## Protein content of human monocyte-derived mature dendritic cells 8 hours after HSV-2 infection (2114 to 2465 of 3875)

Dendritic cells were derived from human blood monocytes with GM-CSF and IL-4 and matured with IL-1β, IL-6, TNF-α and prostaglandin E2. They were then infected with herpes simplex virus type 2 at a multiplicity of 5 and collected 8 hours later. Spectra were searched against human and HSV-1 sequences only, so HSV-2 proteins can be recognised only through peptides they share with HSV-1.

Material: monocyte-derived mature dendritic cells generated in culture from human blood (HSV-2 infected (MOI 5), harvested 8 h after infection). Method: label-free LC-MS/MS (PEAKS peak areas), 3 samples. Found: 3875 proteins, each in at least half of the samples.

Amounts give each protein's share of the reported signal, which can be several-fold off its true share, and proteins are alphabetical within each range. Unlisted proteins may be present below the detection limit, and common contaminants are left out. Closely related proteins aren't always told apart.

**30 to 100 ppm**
Gene	Name	Matched species
ABCD1	ATP-binding cassette sub-family D member 1	Homo sapiens
AGL	Glycogen debranching enzyme	Homo sapiens
AK4	Adenylate kinase 4, mitochondrial	Homo sapiens
AKAP13	A-kinase anchor protein 13	Homo sapiens
AKT1	RAC-alpha serine/threonine-protein kinase	Homo sapiens
ALG5	Dolichyl-phosphate beta-glucosyltransferase	Homo sapiens
ANKLE2	Ankyrin repeat and LEM domain-containing protein 2	Homo sapiens
APIP	Methylthioribulose-1-phosphate dehydratase	Homo sapiens
ARFGEF2	Brefeldin A-inhibited guanine nucleotide-exchange protein 2	Homo sapiens
ARID1A	AT-rich interactive domain-containing protein 1A	Homo sapiens
ARID1B	AT-rich interactive domain-containing protein 1B	Homo sapiens
ARMT1	Damage-control phosphatase ARMT1	Homo sapiens
ATP6AP1	V-type proton ATPase subunit S1	Homo sapiens
BABAM2	BRISC and BRCA1-A complex member 2	Homo sapiens
BCL10	B-cell lymphoma/leukemia 10	Homo sapiens
BIRC6	Dual E2 ubiquitin-conjugating enzyme/E3 ubiquitin-protein ligase BIRC6	Homo sapiens
BOLA2	BolA-like protein 2	Homo sapiens
BORCS6	BLOC-1-related complex subunit 6	Homo sapiens
BORCS8	BLOC-1-related complex subunit 8	Homo sapiens
C11orf54	Ester hydrolase C11orf54	Homo sapiens
CBX1	Chromobox protein homolog 1	Homo sapiens
CBX5	Chromobox protein homolog 5	Homo sapiens
CCAR1	Cell division cycle and apoptosis regulator protein 1	Homo sapiens
CCDC88B	Coiled-coil domain-containing protein 88B	Homo sapiens
CDK5	Cyclin-dependent kinase 5	Homo sapiens
CDK5RAP3	CDK5 regulatory subunit-associated protein 3	Homo sapiens
CDS2	Phosphatidate cytidylyltransferase 2	Homo sapiens
CHD4	Chromodomain-helicase-DNA-binding protein 4	Homo sapiens
CHID1	Chitinase domain-containing protein 1	Homo sapiens
CHKB	Choline/ethanolamine kinase	Homo sapiens
CHMP4A	Charged multivesicular body protein 4a	Homo sapiens
CHTOP	Chromatin target of PRMT1 protein	Homo sapiens
CKAP5	Cytoskeleton-associated protein 5	Homo sapiens
CLIC6	Chloride intracellular channel protein 6	Homo sapiens
CLNS1A	Methylosome subunit pICln	Homo sapiens
CRELD2	Protein disulfide isomerase CRELD2	Homo sapiens
CSTF1	Cleavage stimulation factor subunit 1	Homo sapiens
CTNND1	Catenin delta-1	Homo sapiens
CUL3	Cullin-3	Homo sapiens
CUL4A	Cullin-4A	Homo sapiens
CUL5	Cullin-5	Homo sapiens
CYP20A1	Cytochrome P450 20A1	Homo sapiens
DAD1	Dolichyl-diphosphooligosaccharide--protein glycosyltransferase subunit DAD1	Homo sapiens
DENR	Density-regulated protein	Homo sapiens
DGKA	Diacylglycerol kinase alpha	Homo sapiens
DHRS4	Dehydrogenase/reductase SDR family member 4	Homo sapiens
DHRS4L1	Putative dehydrogenase/reductase SDR family member 4-like 1	Homo sapiens
DKC1	H/ACA ribonucleoprotein complex subunit DKC1	Homo sapiens
DNAJB12	DnaJ (Hsp40) homolog subfamily B member 12 isoform CRA_c	Homo sapiens
DNAJC5	DnaJ homolog subfamily C member 5	Homo sapiens
DOCK5	Dedicator of cytokinesis protein 5	Homo sapiens
DOP1B	Protein DOP1B	Homo sapiens
DPF2	Zinc finger protein ubi-d4	Homo sapiens
DTD1	D-aminoacyl-tRNA deacylase 1	Homo sapiens
DTYMK	Thymidylate kinase	Homo sapiens
DYNLT3	Dynein light chain Tctex-type 3	Homo sapiens
EBI3	Interleukin-27 subunit beta	Homo sapiens
EHHADH	Peroxisomal bifunctional enzyme	Homo sapiens
EIF2B5	Translation initiation factor eIF2B subunit epsilon	Homo sapiens
EMC8	ER membrane protein complex subunit 8	Homo sapiens
ENG	Endoglin	Homo sapiens
EPN1	Epsin-1	Homo sapiens
FAM3C	Protein FAM3C	Homo sapiens
FAM50A	Protein FAM50A	Homo sapiens
FARSB	Phenylalanine--tRNA ligase beta subunit	Homo sapiens
FBXL18	F-box/LRR-repeat protein 18	Homo sapiens
FHL1	Four and a half LIM domains protein 1	Homo sapiens
GAB2	GRB2-associated-binding protein 2	Homo sapiens
GBF1	Golgi-specific brefeldin A-resistance guanine nucleotide exchange factor 1	Homo sapiens
GET4	Golgi to ER traffic protein 4 homolog	Homo sapiens
GIMAP1	GTPase IMAP family member 1	Homo sapiens
GLG1	Golgi apparatus protein 1	Homo sapiens
GLTP	Glycolipid transfer protein	Homo sapiens
GOLGA3	Golgin subfamily A member 3	Homo sapiens
GPT	Alanine aminotransferase 1	Homo sapiens
GRK2	Beta-adrenergic receptor kinase 1	Homo sapiens
GSTZ1	Maleylacetoacetate isomerase	Homo sapiens
GTF2I	General transcription factor II-I	Homo sapiens
GUK1	Guanylate kinase	Homo sapiens
GYS1	Glycogen [starch] synthase, muscle	Homo sapiens
HACD3	Very-long-chain (3R)-3-hydroxyacyl-CoA dehydratase 3	Homo sapiens
HARS2	Histidine--tRNA ligase, mitochondrial	Homo sapiens
HCCS	Holocytochrome c-type synthase	Homo sapiens
HEBP1	Heme-binding protein 1	Homo sapiens
HERC4	Probable E3 ubiquitin-protein ligase HERC4	Homo sapiens
HK1	Hexokinase-1	Homo sapiens
HOOK3	Protein Hook homolog 3	Homo sapiens
IGBP1	Immunoglobulin-binding protein 1	Homo sapiens
IGF2BP2	Insulin-like growth factor 2 mRNA-binding protein 2	Homo sapiens
IKBKB	Inhibitor of nuclear factor kappa-B kinase subunit beta	Homo sapiens
INPP5K	Inositol polyphosphate 5-phosphatase K	Homo sapiens
ISG15	Ubiquitin-like protein ISG15	Homo sapiens
ISYNA1	Inositol-3-phosphate synthase 1	Homo sapiens
ITGAL	Integrin alpha-L	Homo sapiens
JUNB	Transcription factor JunB	Homo sapiens
KIAA0930	Uncharacterized protein KIAA0930	Homo sapiens
KPNA2	Importin subunit alpha-1	Homo sapiens
KPNA6	Importin subunit alpha-7	Homo sapiens
KRAS	GTPase KRas	Homo sapiens
LEMD2	LEM domain-containing protein 2	Homo sapiens
LHPP	Phospholysine phosphohistidine inorganic pyrophosphate phosphatase	Homo sapiens
LMNA	Prelamin-A/C	Homo sapiens
LSM1	U6 snRNA-associated Sm-like protein LSm1	Homo sapiens
LYZ	Lysozyme C	Homo sapiens
MAN2A1	Alpha-mannosidase 2	Homo sapiens
MAN2C1	Alpha-mannosidase 2C1	Homo sapiens
MAPK8	Mitogen-activated protein kinase 8	Homo sapiens
MCMBP	Mini-chromosome maintenance complex-binding protein	Homo sapiens
MCU	Calcium uniporter protein mitochondrial	Homo sapiens
MELTF	Melanotransferrin	Homo sapiens
MIX23	Protein MIX23	Homo sapiens
MMAB	Cob(I)yrinic acid a c-diamide adenosyltransferase mitochondrial	Homo sapiens
MMS19	MMS19 nucleotide excision repair protein homolog	Homo sapiens
MPC2	Mitochondrial pyruvate carrier	Homo sapiens
MRPL37	Large ribosomal subunit protein mL37	Homo sapiens
MRPL39	Large ribosomal subunit protein mL39	Homo sapiens
MTA2	Metastasis-associated protein MTA2	Homo sapiens
MTHFR	Methylenetetrahydrofolate reductase (NADPH)	Homo sapiens
MTREX	Exosome RNA helicase MTR4	Homo sapiens
MYG1	MYG1 exonuclease	Homo sapiens
NCBP2	Nuclear cap-binding protein subunit 2	Homo sapiens
NCLN	BOS complex subunit NCLN	Homo sapiens
NDUFA7	NADH dehydrogenase [ubiquinone] 1 alpha subcomplex subunit 7	Homo sapiens
NDUFB3	NADH dehydrogenase [ubiquinone] 1 beta subcomplex subunit 3	Homo sapiens
NDUFS2	NADH dehydrogenase [ubiquinone] iron-sulfur protein 2, mitochondrial	Homo sapiens
NDUFS6	NADH dehydrogenase [ubiquinone] iron-sulfur protein 6, mitochondrial	Homo sapiens
NEK6	Serine/threonine-protein kinase Nek6	Homo sapiens
NEK7	Serine/threonine-protein kinase Nek7	Homo sapiens
NFU1	NFU1 iron-sulfur cluster scaffold homolog, mitochondrial	Homo sapiens
NIF3L1	NIF3-like protein 1	Homo sapiens
NPEPL1	Probable aminopeptidase NPEPL1	Homo sapiens
NRAS	GTPase NRas	Homo sapiens
NUMA1	Nuclear mitotic apparatus protein 1	Homo sapiens
OCIAD1	OCIA domain-containing protein 1	Homo sapiens
OGA	Protein O-GlcNAcase	Homo sapiens
OPTN	Optineurin	Homo sapiens
PAIP1	Polyadenylate-binding protein-interacting protein 1	Homo sapiens
PAIP2	Polyadenylate-binding protein-interacting protein 2	Homo sapiens
PARN	Poly(A)-specific ribonuclease PARN	Homo sapiens
PCYT2	Ethanolamine-phosphate cytidylyltransferase	Homo sapiens
PDCD1LG2	Programmed cell death 1 ligand 2	Homo sapiens
PDS5B	Sister chromatid cohesion protein PDS5 homolog B	Homo sapiens
PITPNM1	Membrane-associated phosphatidylinositol transfer protein 1	Homo sapiens
PLOD1	Procollagen-lysine,2-oxoglutarate 5-dioxygenase 1	Homo sapiens
PNN	Pinin	Homo sapiens
POLDIP3	Polymerase delta-interacting protein 3	Homo sapiens
POLR2E	DNA-directed RNA polymerases I II and III subunit RPABC1	Homo sapiens
PPIP5K2	Inositol hexakisphosphate and diphosphoinositol-pentakisphosphate kinase 2	Homo sapiens
PPP2R2A	Serine/threonine-protein phosphatase 2A 55 kDa regulatory subunit B alpha isoform	Homo sapiens
PPP2R5D	Serine/threonine-protein phosphatase 2A 56 kDa regulatory subunit delta isoform	Homo sapiens
PPP4C	Serine/threonine-protein phosphatase 4 catalytic subunit	Homo sapiens
PRKAA1	5'-AMP-activated protein kinase catalytic subunit alpha-1	Homo sapiens
PRMT5	Protein arginine N-methyltransferase 5	Homo sapiens
PRPF4	U4/U6 small nuclear ribonucleoprotein Prp4	Homo sapiens
PRPS1	Ribose-phosphate pyrophosphokinase 1	Homo sapiens
PRPSAP2	Phosphoribosyl pyrophosphate synthase-associated protein 2	Homo sapiens
PRRC2C	Protein PRRC2C	Homo sapiens
PSMB5	Proteasome subunit beta type-5	Homo sapiens
PTGR1	Prostaglandin reductase 1	Homo sapiens
PTPN23	Tyrosine-protein phosphatase non-receptor type 23	Homo sapiens
PTPN7	Tyrosine-protein phosphatase non-receptor type 7	Homo sapiens
PURB	Transcriptional regulator protein Pur-beta	Homo sapiens
PYGM	Glycogen phosphorylase, muscle form	Homo sapiens
QNG1	Queuosine 5'-phosphate N-glycosylase/hydrolase	Homo sapiens
RAB12	Ras-related protein Rab-12	Homo sapiens
RAB34	Ras-related protein Rab-34	Homo sapiens
RAB43	Ras-related protein Rab-43	Homo sapiens
RAB4A	Ras-related protein Rab-4A	Homo sapiens
RAP2A	Ras-related protein Rap-2a	Homo sapiens
RAVER1	Ribonucleoprotein PTB-binding 1	Homo sapiens
RBBP7	Histone-binding protein RBBP7	Homo sapiens
RBM4	RNA-binding protein 4	Homo sapiens
RMDN1	Regulator of microtubule dynamics protein 1	Homo sapiens
RNF114	E3 ubiquitin-protein ligase RNF114	Homo sapiens
RPL31	Large ribosomal subunit protein eL31	Homo sapiens
RPRD1B	Regulation of nuclear pre-mRNA domain-containing protein 1B	Homo sapiens
SAMD9L	Sterile alpha motif domain-containing protein 9-like	Homo sapiens
SAR1B	Small COPII coat GTPase SAR1B	Homo sapiens
SART1	U4/U6.U5 tri-snRNP-associated protein 1	Homo sapiens
SEC63	Translocation protein SEC63 homolog	Homo sapiens
SEMA4A	Semaphorin-4A	Homo sapiens
SIGLEC9	Sialic acid-binding Ig-like lectin 9	Homo sapiens
SLC25A13	Electrogenic aspartate/glutamate antiporter SLC25A13, mitochondrial	Homo sapiens
SLC25A40	Mitochondrial glutathione transporter SLC25A40	Homo sapiens
SLC30A7	Zinc transporter 7	Homo sapiens
SLC5A6	Sodium-dependent multivitamin transporter	Homo sapiens
SMARCD2	SWI/SNF-related matrix-associated actin-dependent regulator of chromatin subfamily D member 2	Homo sapiens
SMARCE1	SWI/SNF-related matrix-associated actin-dependent regulator of chromatin subfamily E member 1	Homo sapiens
SNAPIN	SNARE-associated protein Snapin	Homo sapiens
SNF8	Vacuolar-sorting protein SNF8	Homo sapiens
SNX4	Sorting nexin-4	Homo sapiens
SORD	Sorbitol dehydrogenase	Homo sapiens
SPART	Spartin	Homo sapiens
SPECC1	Cytospin-B	Homo sapiens
STAU1	Double-stranded RNA-binding protein Staufen homolog 1	Homo sapiens
STMN1	Stathmin	Homo sapiens
STRN	Striatin	Homo sapiens
STX5	Syntaxin-5	Homo sapiens
STX8	Syntaxin-8	Homo sapiens
SUPT5H	Transcription elongation factor SPT5	Homo sapiens
TBC1D2	TBC1 domain family member 2A	Homo sapiens
TBC1D8	TBC1 domain family member 8	Homo sapiens
TBRG4	FAST kinase domain-containing protein 4	Homo sapiens
TCEA1	Transcription elongation factor A protein 1	Homo sapiens
TEX264	Testis-expressed protein 264	Homo sapiens
THOC1	THO complex subunit 1	Homo sapiens
TIMM44	Mitochondrial import inner membrane translocase subunit TIM44	Homo sapiens
TIMM50	Mitochondrial import inner membrane translocase subunit TIM50	Homo sapiens
TIMM8A	Mitochondrial import inner membrane translocase subunit Tim8 A	Homo sapiens
TIMM9	Mitochondrial import inner membrane translocase subunit Tim9	Homo sapiens
TMX4	Thioredoxin-related transmembrane protein 4	Homo sapiens
TNS3	Tensin-3	Homo sapiens
TRABD	TraB domain-containing protein	Homo sapiens
TRAPPC11	Trafficking protein particle complex subunit 11	Homo sapiens
TRMT112	Multifunctional methyltransferase subunit TRM112-like protein	Homo sapiens
TSC22D4	TSC22 domain family protein 4	Homo sapiens
TWF1	Twinfilin-1	Homo sapiens
U2SURP	U2 snRNP-associated SURP motif-containing protein	Homo sapiens
UBE2G2	Ubiquitin-conjugating enzyme E2 G2	Homo sapiens
UBFD1	Ubiquitin domain-containing protein UBFD1	Homo sapiens
UBTF	Nucleolar transcription factor 1	Homo sapiens
UCHL5	Ubiquitin carboxyl-terminal hydrolase	Homo sapiens
UL16	Cytoplasmic envelopment protein 2	Human herpesvirus 1
USP4	Ubiquitin carboxyl-terminal hydrolase 4	Homo sapiens
VPS33B	Vacuolar protein sorting-associated protein 33B	Homo sapiens
VTI1B	Vesicle transport through interaction with t-SNAREs homolog 1B	Homo sapiens
WDR37	WD repeat-containing protein 37	Homo sapiens
WDR44	WD repeat-containing protein 44	Homo sapiens
WDR5	WD repeat-containing protein 5	Homo sapiens
YIPF5	Protein YIPF5	Homo sapiens
YKT6	Synaptobrevin homolog YKT6	Homo sapiens
ZZEF1	Zinc finger ZZ-type and EF-hand domain-containing protein 1	Homo sapiens

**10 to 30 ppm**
Gene	Protein
A0A0B4J203	receptor protein-tyrosine kinase
AHCTF1	Protein ELYS
ANTXR2	Anthrax toxin receptor 2
ARMC1	Armadillo repeat-containing protein 1
ARMH3	Armadillo-like helical domain-containing protein 3
ARPC1A	Actin-related protein 2/3 complex subunit 1A
ASPSCR1	Tether containing UBX domain for GLUT4
ATG4B	Cysteine protease ATG4B
ATP11C	Phospholipid-transporting ATPase IG
ATP2B4	Plasma membrane calcium-transporting ATPase 4
BABAM1	BRISC and BRCA1-A complex member 1
BLOC1S1	Biogenesis of lysosome-related organelles complex 1 subunit 1
C3	Complement C3
CARS2	Probable cysteine--tRNA ligase, mitochondrial
CCDC93	Coiled-coil domain-containing protein 93
CEP135	Centrosomal protein of 135 kDa
CERT1	Ceramide transfer protein
CHERP	Calcium homeostasis endoplasmic reticulum protein
CHMP2A	Charged multivesicular body protein 2a
CHMP6	Charged multivesicular body protein 6
CLCC1	Chloride channel CLIC-like protein 1
COLEC12	Collectin-12
COMMD10	COMM domain-containing protein 10
COQ9	Ubiquinone biosynthesis protein COQ9, mitochondrial
CPSF7	Cleavage and polyadenylation specificity factor subunit 7
CRYZL1	Quinone oxidoreductase-like protein 1
DBT	Lipoamide acyltransferase component of branched-chain alpha-keto acid dehydrogenase complex, mitochondrial
DENND10	DENN domain-containing protein 10
DHX32	Putative pre-mRNA-splicing factor ATP-dependent RNA helicase DHX32
DHX38	Pre-mRNA-splicing factor ATP-dependent RNA helicase PRP16
DRG1	Developmentally-regulated GTP-binding protein 1
DTX3L	E3 ubiquitin-protein ligase DTX3L
DYSF	Dysferlin
EMC2	ER membrane protein complex subunit 2
ENDOG	Endonuclease G, mitochondrial
EPB41L3	Band 4.1-like protein 3
ERLEC1	Endoplasmic reticulum lectin 1
EXOC2	Exocyst complex component 2
FAM107B	Protein FAM107B
FAM98A	Protein FAM98A
FBL	rRNA 2'-O-methyltransferase fibrillarin
FTH1	Ferritin heavy chain
GALNS	N-acetylgalactosamine-6-sulfatase
GALNT12	Polypeptide N-acetylgalactosaminyltransferase 12
GNE	Bifunctional UDP-N-acetylglucosamine 2-epimerase/N-acetylmannosamine kinase
GOLGA2	Golgin subfamily A member 2
GOLGB1	Golgin subfamily B member 1
GPAT3	Glycerol-3-phosphate acyltransferase 3
GSTT1	Glutathione S-transferase theta-1
HEXA	Beta-hexosaminidase
INPPL1	Phosphatidylinositol 3,4,5-trisphosphate 5-phosphatase 2
INTS3	Integrator complex subunit 3
ITSN2	Intersectin-2
IVD	Isovaleryl-CoA dehydrogenase mitochondrial
KIFBP	KIF-binding protein
MEAK7	MTOR-associated protein MEAK7
MRPL44	Large ribosomal subunit protein mL44
MRPL46	Large ribosomal subunit protein mL46
MRPL49	Large ribosomal subunit protein mL49
MRPS35	Small ribosomal subunit protein mS35
MT-ND1	NADH-ubiquinone oxidoreductase chain 1
MTMR6	Phosphatidylinositol-3,5-bisphosphate 3-phosphatase MTMR6
MTX1	Metaxin-1
NDUFS7	NADH dehydrogenase [ubiquinone] iron-sulfur protein 7, mitochondrial
NUDCD1	NudC domain-containing protein 1
NUP210	Nuclear pore membrane glycoprotein 210
NUP58	Nucleoporin p58/p45
OS9	Protein OS-9
OTULIN	Ubiquitin thioesterase otulin
PANK4	4'-phosphopantetheine phosphatase
PAPSS2	Bifunctional 3'-phosphoadenosine 5'-phosphosulfate synthase 2
PDIA5	Protein disulfide-isomerase A5
PIK3CA	Phosphatidylinositol 4,5-bisphosphate 3-kinase catalytic subunit alpha isoform
PIK3R5	Phosphoinositide 3-kinase regulatory subunit 5
PLRG1	Pleiotropic regulator 1
POGLUT1	Protein O-glucosyltransferase 1
PPID	Peptidyl-prolyl cis-trans isomerase D
PPP3CB	Serine/threonine-protein phosphatase 2B catalytic subunit beta isoform
PPP3R1	Calcineurin subunit B type 1
PRKAG1	5'-AMP-activated protein kinase subunit gamma-1
PRPF6	Pre-mRNA-processing factor 6
PRPSAP1	Phosphoribosyl pyrophosphate synthase-associated protein 1
PTPRA	Receptor-type tyrosine-protein phosphatase alpha
RAB27A	Ras-related protein Rab-27A
RAB35	Ras-related protein Rab-35
RABL6	Rab-like protein 6
RAPH1	Ras-associated and pleckstrin homology domains-containing protein 1
RCN2	Reticulocalbin-2
RIPK1	Receptor-interacting serine/threonine-protein kinase 1
RIPK3	Receptor-interacting serine/threonine-protein kinase 3
RPS4Y1	40S ribosomal protein S4 Y isoform 1
RSL1D1	Ribosomal L1 domain-containing protein 1
SARS2	Serine--tRNA ligase mitochondrial
SDSL	Serine dehydratase-like
SEPT10	Septin-10
SLAIN2	SLAIN motif-containing protein 2
SLC27A1	Long-chain fatty acid transport protein 1
SMARCB1	SWI/SNF-related matrix-associated actin-dependent regulator of chromatin subfamily B member 1
SRGN	Serglycin
SRM	Spermidine synthase
SSH1	Protein phosphatase Slingshot homolog 1
TAB1	TGF-beta-activated kinase 1 and MAP3K7-binding protein 1
TACC1	Transforming acidic coiled-coil-containing protein 1
TIA1	Nucleolysin TIA-1 isoform p40
TMED1	Transmembrane emp24 domain-containing protein 1
TMEM222	Transmembrane protein 222
TMSB4X	Thymosin beta-4
TRAPPC10	Trafficking protein particle complex subunit 10
TRMT10C	tRNA methyltransferase 10 homolog C
UBA5	Ubiquitin-like modifier-activating enzyme 5
UBE2F	NEDD8-conjugating enzyme UBE2F
UBE2R2	Ubiquitin-conjugating enzyme E2 R2
UBL5	Ubiquitin-like protein 5
UQCC2	Ubiquinol-cytochrome c reductase complex assembly factor 2
USP14	Ubiquitin carboxyl-terminal hydrolase 14
VPS36	Vacuolar protein-sorting-associated protein 36
VPS51	Vacuolar protein sorting-associated protein 51 homolog
WDR82	WD repeat-containing protein 82
XXYLT1	Xyloside xylosyltransferase 1
ZC3H18	Zinc finger CCCH domain-containing protein 18